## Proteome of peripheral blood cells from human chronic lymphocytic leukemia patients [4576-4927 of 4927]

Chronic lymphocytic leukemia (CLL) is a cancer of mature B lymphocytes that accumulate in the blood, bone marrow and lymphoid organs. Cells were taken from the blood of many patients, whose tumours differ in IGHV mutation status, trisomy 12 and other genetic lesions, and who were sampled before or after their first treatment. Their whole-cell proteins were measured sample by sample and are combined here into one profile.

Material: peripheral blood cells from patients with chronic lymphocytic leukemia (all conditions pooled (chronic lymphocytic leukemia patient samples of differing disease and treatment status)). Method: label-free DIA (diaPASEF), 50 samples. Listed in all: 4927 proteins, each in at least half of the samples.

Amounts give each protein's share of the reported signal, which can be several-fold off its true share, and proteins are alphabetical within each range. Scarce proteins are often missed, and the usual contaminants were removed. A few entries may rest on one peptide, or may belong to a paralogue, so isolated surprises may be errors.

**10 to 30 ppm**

| gene | description |
| --- | --- |
| AAK1 | AP2-associated protein kinase 1 |
| ADGRE5 | Adhesion G protein-coupled receptor E5 |
| AP4S1 | AP-4 complex subunit sigma-1 |
| APTX | Aprataxin |
| ATF1 | Cyclic AMP-dependent transcription factor ATF-1 |
| BAZ1A | Bromodomain adjacent to zinc finger domain protein 1A |
| BIRC6 | Dual E2 ubiquitin-conjugating enzyme/E3 ubiquitin-protein ligase BIRC6 |
| CD36 | Platelet glycoprotein 4 |
| CD38 | ADP-ribosyl cyclase/cyclic ADP-ribose hydrolase 1 |
| CDC27 | Cell division cycle protein 27 homolog |
| DBN1 | Drebrin |
| DGAT1 | Diacylglycerol O-acyltransferase 1 |
| DTD2 | D-aminoacyl-tRNA deacylase 2 |
| DUS1L | tRNA-dihydrouridine(16/17) synthase [NAD(P)(+)]-like |
| DUS2 | tRNA-dihydrouridine(20) synthase [NAD(P)+]-like |
| DYNLT1 | Dynein light chain Tctex-type 1 |
| ECHDC2 | Enoyl-CoA hydratase domain-containing protein 2, mitochondrial |
| EMC7 | Endoplasmic reticulum membrane protein complex subunit 7 |
| ESF1 | ESF1 homolog |
| FBH1 | F-box DNA helicase 1 |
| GNG12 | Guanine nucleotide-binding protein G(I)/G(S)/G(O) subunit gamma-12 |
| GNPNAT1 | Glucosamine 6-phosphate N-acetyltransferase |
| GRSF1 | G-rich sequence factor 1 |
| ING3 | Inhibitor of growth protein 3 |
| INTS8 | Integrator complex subunit 8 |
| IPO11 | Importin-11 |
| ITGA4 | Integrin alpha-4 |
| JUN | Transcription factor Jun |
| KANSL3 | KAT8 regulatory NSL complex subunit 3 |
| KXD1 | KxDL motif-containing protein 1 |
| LAPTM5 | Lysosomal-associated transmembrane protein 5 |
| LUZP1 | Leucine zipper protein 1 |
| MACROD1 | ADP-ribose glycohydrolase MACROD1 |
| MCTP2 | Multiple C2 and transmembrane domain-containing protein 2 |
| MED31 | Mediator of RNA polymerase II transcription subunit 31 |
| MED4 | Mediator of RNA polymerase II transcription subunit 4 |
| Mgu | Uroporphyrinogen-III synthase |
| MRPS17 | Small ribosomal subunit protein uS17m |
| MTG1 | Mitochondrial ribosome-associated GTPase 1 |
| MTMR12 | Myotubularin-related protein 12 |
| NDUFAF6 | NADH dehydrogenase (ubiquinone) complex I, assembly factor 6 |
| ORC2 | Origin recognition complex subunit 2 |
| PECR | Peroxisomal trans-2-enoyl-CoA reductase |
| PET100 | Protein PET100 homolog, mitochondrial |
| POLR3D | DNA-directed RNA polymerase III subunit RPC4 |
| PSMB5 | Proteasome subunit beta type-5 |
| RAB32 | Ras-related protein Rab-32 |
| RCN2 | Reticulocalbin-2 |
| RIF1 | Telomere-associated protein RIF1 |
| RNF121 | E3 ubiquitin ligase RNF121 |
| RNF214 | RING finger protein 214 |
| RRM1 | Ribonucleoside-diphosphate reductase large subunit |
| SKAP2 | Src kinase-associated phosphoprotein 2 |
| SLC25A10 | Mitochondrial dicarboxylate carrier |
| SULT1A3/SULT1A4 | Sulfotransferase 1A3 |
| SUZ12 | Polycomb protein SUZ12 |
| TAGAP | T-cell activation Rho GTPase-activating protein |
| TAPBPL | Tapasin-related protein |
| TBCE | Tubulin-specific chaperone E |
| TBL1X | F-box-like/WD repeat-containing protein TBL1X |
| TCAF2 | TRPM8 channel-associated factor 2 |
| TIMMDC1 | Complex I assembly factor TIMMDC1, mitochondrial |
| TMEM165 | Putative divalent cation/proton antiporter TMEM165 |
| TRIP10 | Cdc42-interacting protein 4 |
| TSC2 | Tuberin |
| UBE2L6 | Ubiquitin/ISG15-conjugating enzyme E2 L6 |
| UBR2 | E3 ubiquitin-protein ligase UBR2 |
| VARS2 | Valine--tRNA ligase, mitochondrial |
| VPS37B | Vacuolar protein sorting-associated protein 37B |
| WEE1 | Wee1-like protein kinase |

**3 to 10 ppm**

| gene name | protein |
| --- | --- |
| ABITRAM | Protein Abitram |
| ACSS2 | Acetyl-coenzyme A synthetase, cytoplasmic |
| AFDN | Afadin |
| AGA | N(4)-(beta-N-acetylglucosaminyl)-L-asparaginase |
| AK4 | Adenylate kinase 4, mitochondrial |
| ALDH7A1 | Alpha-aminoadipic semialdehyde dehydrogenase |
| AMT | Aminomethyltransferase, mitochondrial |
| ANAPC1 | Anaphase-promoting complex subunit 1 |
| ANAPC2 | Anaphase-promoting complex subunit 2 |
| ANXA3 | Annexin A3 |
| APOD | Apolipoprotein D |
| ARFRP1 | ADP-ribosylation factor-related protein 1 |
| ARL14EP | ARL14 effector protein |
| ATG4C | Cysteine protease ATG4C |
| ATXN2 | Ataxin-2 |
| BCL3 | B-cell lymphoma 3 protein |
| BICRA | BRD4-interacting chromatin-remodeling complex-associated protein |
| BMF | Bcl-2-modifying factor |
| BPI | Bactericidal permeability-increasing protein |
| BRAP | BRCA1-associated protein |
| BRD7 | Bromodomain-containing protein 7 |
| C17orf75 | Protein Njmu-R1 |
| C1orf50 | Uncharacterized protein C1orf50 |
| C3orf38 | Uncharacterized protein C3orf38 |
| CA1 | Carbonic anhydrase 1 |
| CAMLG | Guided entry of tail-anchored proteins factor CAMLG |
| CASP2 | Caspase-2 |
| CAVIN2 | Caveolae-associated protein 2 |
| CCDC117 | Coiled-coil domain-containing protein 117 |
| CCDC77 | Coiled-coil domain-containing protein 77 |
| CCNDBP1 | Cyclin-D1-binding protein 1 |
| CCNL1 | Cyclin-L1 |
| CD2 | T-cell surface antigen CD2 |
| CDKN2AIPNL | CDKN2AIP N-terminal-like protein |
| CDKN2C | Cyclin-dependent kinase 4 inhibitor C |
| CENPV | Centromere protein V |
| CEP120 | Centrosomal protein of 120 kDa |
| CEP135 | Centrosomal protein of 135 kDa |
| CEP250 | Centrosome-associated protein CEP250 |
| CFAP418 | Cilia- and flagella-associated protein 418 |
| CHCHD5 | Coiled-coil-helix-coiled-coil-helix domain-containing protein 5 |
| CHD3 | Chromodomain-helicase-DNA-binding protein 3 |
| CHD8 | Chromodomain-helicase-DNA-binding protein 8 |
| CHUK | Inhibitor of nuclear factor kappa-B kinase subunit alpha |
| CLASP1 | CLIP-associating protein 1 |
| CLCC1 | Chloride channel CLIC-like protein 1 |
| CLIC3 | Chloride intracellular channel protein 3 |
| CLNK | Cytokine-dependent hematopoietic cell linker |
| CLU | Clusterin |
| CNEP1R1 | Nuclear envelope phosphatase-regulatory subunit 1 |
| CNTRL | Centriolin |
| COMMD1 | COMM domain-containing protein 1 |
| CTBS | Di-N-acetylchitobiase |
| DDX10 | Probable ATP-dependent RNA helicase DDX10 |
| DDX19B | ATP-dependent RNA helicase DDX19B |
| DGKG | Diacylglycerol kinase gamma |
| DHRSX | Polyprenol dehydrogenase |
| DHX57 | Putative ATP-dependent RNA helicase DHX57 |
| DMXL1 | DmX-like protein 1 |
| DPH2 | 2-(3-amino-3-carboxypropyl)histidine synthase subunit 2 |
| EBAG9 | Receptor-binding cancer antigen expressed on SiSo cells |
| EDC3 | Enhancer of mRNA-decapping protein 3 |
| EIF4EBP2 | Eukaryotic translation initiation factor 4E-binding protein 2 |
| ELP4 | Elongator complex protein 4 |
| EPB41L2 | Band 4.1-like protein 2 |
| EPHX1 | Epoxide hydrolase 1 |
| ERCC6 | Chimeric ERCC6-PGBD3 protein |
| ERF | ETS domain-containing transcription factor ERF |
| ERLEC1 | Endoplasmic reticulum lectin 1 |
| ETNK1 | Ethanolamine kinase 1 |
| ETV6 | Transcription factor ETV6 |
| FADD | FAS-associated death domain protein |
| FAH | Fumarylacetoacetase |
| FBXO21 | F-box only protein 21 |
| FBXO38 | F-box only protein 38 |
| FNDC3A | Fibronectin type-III domain-containing protein 3A |
| FYCO1 | FYVE and coiled-coil domain-containing protein 1 |
| GAB2 | GRB2-associated-binding protein 2 |
| GALNT7 | N-acetylgalactosaminyltransferase 7 |
| GC | Vitamin D-binding protein |
| GIMAP8 | GTPase IMAP family member 8 |
| GLUL | Glutamine synthetase |
| GNG8 | Guanine nucleotide-binding protein G(I)/G(S)/G(O) subunit gamma-8 |
| GNLY | Granulysin |
| GOLGA5 | Golgin subfamily A member 5 |
| GP9 | Platelet glycoprotein IX |
| GPATCH4 | G patch domain-containing protein 4 |
| GRAMD4 | GRAM domain-containing protein 4 |
| GUF1 | Translation factor GUF1, mitochondrial |
| GYPC | Glycophorin-C |
| GZMB | Granzyme B |
| HAUS8 | HAUS augmin-like complex subunit 8 |
| HECTD1 | E3 ubiquitin-protein ligase HECTD1 |
| IGHA1 | Immunoglobulin heavy constant alpha 1 |
| IL4I1 | L-amino-acid oxidase |
| ISYNA1 | Inositol-3-phosphate synthase 1 |
| ITPR3 | Inositol 1,4,5-trisphosphate-gated calcium channel ITPR3 |
| JADE3 | Protein Jade-3 |
| JCHAIN | Immunoglobulin J chain |
| KAT6A | Histone acetyltransferase KAT6A |
| KBTBD4 | Kelch repeat and BTB domain-containing protein 4 |
| KCMF1 | E3 ubiquitin-protein ligase KCMF1 |
| KDM1B | Lysine-specific histone demethylase 2 |
| KDM6A | Lysine-specific demethylase 6A |
| KIF21A | Kinesin-like protein KIF21A |
| KLHDC4 | Kelch domain-containing protein 4 |
| KMT2A | Histone-lysine N-methyltransferase 2A |
| KMT2D | Histone-lysine N-methyltransferase 2D |
| KPNA2 | Importin subunit alpha-1 |
| LAT | Linker for activation of T-cells family member 1 |
| LAT2 | Linker for activation of T-cells family member 2 |
| LIMK1 | LIM domain kinase 1 |
| LPCAT4 | Lysophospholipid acyltransferase LPCAT4 |
| LRRC41 | Leucine-rich repeat-containing protein 41 |
| MBP | Myelin basic protein |
| MED10 | Mediator of RNA polymerase II transcription subunit 10 |
| MED12 | Mediator of RNA polymerase II transcription subunit 12 |
| MED18 | Mediator of RNA polymerase II transcription subunit 18 |
| MED22 | Mediator of RNA polymerase II transcription subunit 22 |
| MED28 | Mediator of RNA polymerase II transcription subunit 28 |
| MFN1 | Mitofusin-1 |
| MGST1 | Microsomal glutathione S-transferase 1 |
| MICU2 | Calcium uptake protein 2, mitochondrial |
| MINPP1 | Multiple inositol polyphosphate phosphatase 1 |
| MMP8 | Neutrophil collagenase |
| MMP9 | Matrix metalloproteinase-9 |
| MMRN1 | Multimerin-1 |
| MPHOSPH6 | M-phase phosphoprotein 6 |
| MPIG6B | Megakaryocyte and platelet inhibitory receptor G6b |
| MPP1 | 55 kDa erythrocyte membrane protein |
| MRC2 | C-type mannose receptor 2 |
| MRPL55 | Large ribosomal subunit protein mL55 |
| MT-ND4 | NADH-ubiquinone oxidoreductase chain 4 |
| MT1X | Metallothionein-1X |
| MT2A | Metallothionein-2 |
| MTRES1 | Mitochondrial transcription rescue factor 1 |
| MVK | Mevalonate kinase |
| MYADM | Myeloid-associated differentiation marker |
| MYH10 | Myosin-10 |
| MYLK | Myosin light chain kinase, smooth muscle |
| NBEAL2 | Neurobeachin-like protein 2 |
| NCOA7 | Nuclear receptor coactivator 7 |
| NCOR2 | Nuclear receptor corepressor 2 |
| NDC1 | Nucleoporin NDC1 |
| NFX1 | Transcriptional repressor NF-X1 |
| NFYA | Nuclear transcription factor Y subunit alpha |
| NIPA1 | Magnesium transporter NIPA1 |
| NISCH | Nischarin |
| NMD3 | 60S ribosomal export protein NMD3 |
| NME7 | Nucleoside diphosphate kinase homolog 7 |
| NPM3 | Nucleoplasmin-3 |
| NUBPL | Iron-sulfur cluster transfer protein NUBPL |
| OTC | Ornithine transcarbamylase, mitochondrial |
| PADI2 | Protein-arginine deiminase type-2 |
| PARS2 | Probable proline--tRNA ligase, mitochondrial |
| PCNX4 | Pecanex-like protein 4 |
| PDE4DIP | Myomegalin |
| PDIA5 | Protein disulfide-isomerase A5 |
| PEG10 | Retrotransposon-derived protein PEG10 |
| PHACTR2 | Phosphatase and actin regulator 2 |
| PHF11 | PHD finger protein 11 |
| PIP5K1A | Phosphatidylinositol 4-phosphate 5-kinase type-1 alpha |
| PLEKHA1 | Pleckstrin homology domain-containing family A member 1 |
| PMS2 | Mismatch repair endonuclease PMS2 |
| POGLUT3 | Protein O-glucosyltransferase 3 |
| POLE4 | DNA polymerase epsilon subunit 4 |
| POLG2 | DNA polymerase subunit gamma-2 |
| POLM | DNA-directed DNA/RNA polymerase mu |
| POLR1B | DNA-directed RNA polymerase I subunit RPA2 |
| POLR1H | DNA-directed RNA polymerase I subunit RPA12 |
| POLR3C | DNA-directed RNA polymerase III subunit RPC3 |
| PPDPF | Pancreatic progenitor cell differentiation and proliferation factor |
| PPP2R1B | Serine/threonine-protein phosphatase 2A 65 kDa regulatory subunit A beta isoform |
| PRAM1 | PML-RARA-regulated adapter molecule 1 |
| PRDM2 | PR domain zinc finger protein 2 |
| PRICKLE1 | Prickle-like protein 1 |
| PRKCE | Protein kinase C epsilon type |
| PRKCH | Protein kinase C eta type |
| PRKX | cAMP-dependent protein kinase catalytic subunit PRKX |
| PRRC2B | Protein PRRC2B |
| PTRH1 | Peptidyl-tRNA hydrolase |
| PYGL | Glycogen phosphorylase, liver form |
| Q6ZSR9 | Uncharacterized protein FLJ45252 |
| RAB37 | Ras-related protein Rab-37 |
| RAD9A | Cell cycle checkpoint control protein RAD9A |
| RBL2 | Retinoblastoma-like protein 2 |
| RBM45 | RNA-binding protein 45 |
| RBM47 | RNA-binding protein 47 |
| RIPK2 | Receptor-interacting serine/threonine-protein kinase 2 |
| RPAP1 | RNA polymerase II-associated protein 1 |
| RSBN1L | Lysine-specific demethylase RSBN1L |
| SAAL1 | Protein SAAL1 |
| SAMD9L | Sterile alpha motif domain-containing protein 9-like |
| SELP | P-selectin |
| SEPTIN10 | Septin-10 |
| SEPTIN8 | Septin-8 |
| SFXN4 | Sideroflexin-4 |
| SH2D1A | SH2 domain-containing protein 1A |
| SIMC1 | SUMO-interacting motif-containing protein 1 |
| SIRT6 | NAD-dependent protein deacylase sirtuin-6 |
| SKAP1 | Src kinase-associated phosphoprotein 1 |
| SLC15A4 | Solute carrier family 15 member 4 |
| SLC25A26 | Mitochondrial S-adenosylmethionine carrier protein |
| SLC35E1 | Solute carrier family 35 member E1 |
| SNTB1 | Beta-1-syntrophin |
| SOAT1 | Sterol O-acyltransferase 1 |
| SPIN4 | Spindlin-4 |
| STARD3 | StAR-related lipid transfer protein 3 |
| STOM | Stomatin |
| STX11 | Syntaxin-11 |
| SUPT7L | STAGA complex 65 subunit gamma |
| SVIP | Small VCP/p97-interacting protein |
| TASP1 | Threonine aspartase 1 |
| TCEAL4 | Transcription elongation factor A protein-like 4 |
| TCF20 | Transcription factor 20 |
| TEPSIN | AP-4 complex accessory subunit Tepsin |
| TFAP4 | Transcription factor AP-4 |
| TFB1M | Dimethyladenosine transferase 1, mitochondrial |
| THEMIS | Protein THEMIS |
| THUMPD3 | tRNA (guanine(6)-N(2))-methyltransferase THUMP3 |
| TIFA | TRAF-interacting protein with FHA domain-containing protein A |
| TLE4 | Transducin-like enhancer protein 4 |
| TLR9 | Toll-like receptor 9 |
| TMCC3 | Transmembrane and coiled-coil domain protein 3 |
| TMEM106B | Transmembrane protein 106B |
| TMF1 | TATA element modulatory factor |
| TNFRSF11B | Tumor necrosis factor receptor superfamily member 11B |
| TPM1 | Tropomyosin alpha-1 chain |
| TPMT | Thiopurine S-methyltransferase |
| TRBC2/TRBC1/TRB | T cell receptor beta constant 2 |
| TRIM5 | Tripartite motif-containing protein 5 |
| TRIO | Triple functional domain protein |
| TRIP11 | Thyroid receptor-interacting protein 11 |
| TSR2 | Pre-rRNA-processing protein TSR2 homolog |
| TTC39C | Tetratricopeptide repeat protein 39C |
| TYROBP | TYRO protein tyrosine kinase-binding protein |
| UBAC1 | Ubiquitin-associated domain-containing protein 1 |
| UBE2D3 | Ubiquitin-conjugating enzyme E2 D3 |
| UBE3C | Ubiquitin-protein ligase E3C |
| UTRN | Utrophin |
| VRK2 | Serine/threonine-protein kinase VRK2 |
| VTI1A | Vesicle transport through interaction with t-SNAREs homolog 1A |
| VWF | von Willebrand factor |
| WASHC2C | WASH complex subunit 2C |
| WBP4 | WW domain-binding protein 4 |
| WDR45B | WD repeat domain phosphoinositide-interacting protein 3 |
| ZBTB14 | Zinc finger and BTB domain-containing protein 14 |
| ZFPM1 | Zinc finger protein ZFPM1 |
| ZMYM4 | Zinc finger MYM-type protein 4 |
| ZNF185 | Zinc finger protein 185 |
| ZNF397 | Zinc finger protein 397 |
| ZNF579 | Zinc finger protein 579 |
| ZNF622 | Cytoplasmic 60S subunit biogenesis factor ZNF622 |

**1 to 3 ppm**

| symbol | name |
| --- | --- |
| ACP6 | Lysophosphatidic acid phosphatase type 6 |
| ARMCX2 | Armadillo repeat-containing X-linked protein 2 |
| ARMH3 | Armadillo-like helical domain-containing protein 3 |
| CD8A | T-cell surface glycoprotein CD8 alpha chain |
| GOLGA4 | Golgin subfamily A member 4 |
| GRB7 | Growth factor receptor-bound protein 7 |
| IGFLR1 | IGF-like family receptor 1 |
| IGSF8 | Immunoglobulin superfamily member 8 |
| LTBP1 | Latent-transforming growth factor beta-binding protein 1 |
| MARK3 | MAP/microtubule affinity-regulating kinase 3 |
| NFAT5 | Nuclear factor of activated T-cells 5 |
| NSRP1 | Nuclear speckle splicing regulatory protein 1 |
| NUDT9 | ADP-ribose pyrophosphatase, mitochondrial |
| NXT1 | NTF2-related export protein 1 |
| OASL | 2'-5'-oligoadenylate synthase-like protein |
| RNF115 | E3 ubiquitin-protein ligase RNF115 |
| SIGLEC9 | Sialic acid-binding Ig-like lectin 9 |
| SLC25A15 | Mitochondrial ornithine transporter 1 |
| SLC7A5 | Large neutral amino acids transporter small subunit 1 |
| SNX30 | Sorting nexin-30 |
| STK11IP | Serine/threonine-protein kinase 11-interacting protein |
| TBC1D14 | TBC1 domain family member 14 |
| THAP4 | Peroxynitrite isomerase THAP4 |
| TUT4 | Terminal uridylyltransferase 4 |
| XKR3 | XK-related protein 3 |
| YAF2 | YY1-associated factor 2 |

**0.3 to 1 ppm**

| gene name | name |
| --- | --- |
| MROH1 | Maestro heat-like repeat-containing protein family member 1 |
| N4BP2 | NEDD4-binding protein 2 |
| SHTN1 | Shootin-1 |